Escherichia coli aroG (Phospho-2-dehydro-3-deoxyheptonate aldolase, Phe-sensitive)

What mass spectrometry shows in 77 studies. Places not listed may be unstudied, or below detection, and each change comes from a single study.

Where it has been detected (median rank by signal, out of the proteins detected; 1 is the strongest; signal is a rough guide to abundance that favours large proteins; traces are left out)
cultured cells (Escherichia coli with Escherichia virus T7)	rank 420 of 2700 (1 study)
cultured cells (Escherichia coli with Piromyces finnis)	rank 390 of 1600 (1 study)
cultured cells	rank 430 of 1600 (66 studies, middle half 260 to 570)
cultured cells (Escherichia coli with Escherichia phage hildybeyeler)	rank 620 of 2400 (1 study)
adhered cells	rank 420 of 1000 (1 study)
biofilm	rank 770 of 2100 (2 studies, 730 to 810)
cultured cells (Escherichia coli with Eggerthella lenta)	rank 700 of 1300 (1 study)
SNU-C5 cells (Homo sapiens with Escherichia coli)	rank 4500 of 9100 (1 study)

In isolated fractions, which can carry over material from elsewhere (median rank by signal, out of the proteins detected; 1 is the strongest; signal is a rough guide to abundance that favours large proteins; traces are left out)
culture medium (Escherichia phage lambda with Escherichia coli)	rank 110 of 1500 (1 study)
cultured cells, protein aggregates	rank 180 of 2400 (1 study)
cultured cells, soluble fraction	rank 180 of 2100 (1 study)
cultured cells, insoluble fraction	rank 350 of 2100 (1 study)
cultured cells, OOPS interphase	rank 270 of 1100 (1 study)
cultured cells, soluble high molecular weight fraction	rank 360 of 1800 (1 study)
cultured cells, membrane vesicles	rank 360 of 1500 (1 study)
cultured cells, membrane vesicles, gradient fraction 10	rank 320 of 1100 (1 study)
cultured cells, membrane vesicles, gradient fraction 8	rank 420 of 2000 (1 study)
cultured cells, membrane vesicles, gradient fraction 11	rank 550 of 1900 (1 study)
cultured cells, membrane vesicles, gradient fraction 7	rank 570 of 2000 (1 study)

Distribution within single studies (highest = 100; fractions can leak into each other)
fractions of cultured cells: membrane vesicles, gradient fraction 8 100, membrane vesicles 92, membrane vesicles, gradient fraction 10 74, membrane vesicles, gradient fraction 7 69, down to membrane vesicles, gradient fraction 3 37

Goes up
OOPS interphase (protein-RNA adducts) from UV-cross-linked Escherichia coli K-12 DH5α cells grown in M9LB medium | early stationary phase vs exponential phase | 1.4-fold (n=3)
Escherichia coli K-12 MG1655 cells grown in Gutnick minimal medium and nitrogen-starved for 24 h | hfq deletion vs wild type | 2.3-fold (n=3)
Escherichia coli K-12 MG1655 cultures in minimal medium | 0.95 mM glyphosate from start (chronic) vs vehicle control | 1.6-fold (n=3)
engineered fermentation-deficient Escherichia coli CM15 strain expressing the rBOX fatty-alcohol pathway, grown on glucose in M9 medium | evolved clones after 18 rounds of adaptive evolution vs starting unevolved strain | 1.5-fold (n=3)
human SNU-C5 colorectal cancer cells | EPEC-0 infection (2 h) vs uninfected | 7.3-fold (n=2)
human SNU-C5 colorectal cancer cells | EPEC-1 infection (2 h) vs uninfected | 40-fold (n=2)
human SNU-C5 colorectal cancer cells | EPEC-2 infection (2 h) vs uninfected | 29-fold (n=2)
human SNU-C5 colorectal cancer cells | EPEC-1 TirAA infection (2 h) vs uninfected | 49-fold (n=2)

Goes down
uropathogenic Escherichia coli CFT073 cells grown in MOPS glucose minimal medium | fur deletion vs wild type, anaerobic growth | 1.7-fold (n=3)
Escherichia coli K-12 cells growing in LB | 90 min outgrowth vs stationary phase (0 min) | 1.6-fold (n=2)
extraintestinal pathogenic Escherichia coli strain UTI89 grown in LB to mid-log phase | miaA deletion vs wild type | 1.6-fold (n=3)
Escherichia coli K-12 MG1655 cells grown in Gutnick minimal medium and nitrogen-starved for 24 h | sdsR deletion vs wild type | 1.7-fold (n=3)
Escherichia coli K-12 MG1655 cultures | lon E240K suppressor vs rnpA49 parent, both at 30 C | 1.3-fold (n=2)
Escherichia coli K-12 MG1655 cultures | 5x rnpA49 amplification vs rnpA49 parent, both at 30 C | 1.4-fold (n=2)
Escherichia coli ATCC 25922 cells grown in LB to early stationary phase | corramycin (0.125x MIC) vs DMSO | 1.6-fold (n=4)
Escherichia coli BW25113 cells grown in M9 minimal medium | glucose plus casamino acids vs glucose only, wild type | 4-fold (n=3)
Escherichia coli BW25113 cells grown in M9 minimal medium | glucose plus casamino acids vs glucose only, argR deletion | 3.3-fold (n=3)
Escherichia coli cells grown in M9 minimal medium | glucose plus casamino acids vs glucose only, strain LY177 | 3.7-fold (n=3)
Escherichia coli BW25113 cells grown in Mueller Hinton broth, exponential phase | tolC ybjP double deletion vs wild type, exponential phase | 1.8-fold (n=3)
Escherichia coli BW25113 cells grown in Mueller Hinton broth, stationary phase | tolC ybjP double deletion vs wild type, stationary phase | 1.7-fold (n=3)
soluble fraction of E. coli delta metC cells grown in minimal medium to stationary phase | Resc4 expression vs natural metC expression | 1.9-fold (n=3)

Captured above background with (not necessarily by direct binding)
pull-downs from Escherichia coli MG1655 lysate with immobilized DXPS-ABP 1 adducts | DXPS-ABP 1 adduct pull-down vs biotin control | 4.5-fold (n=3, technical repeats)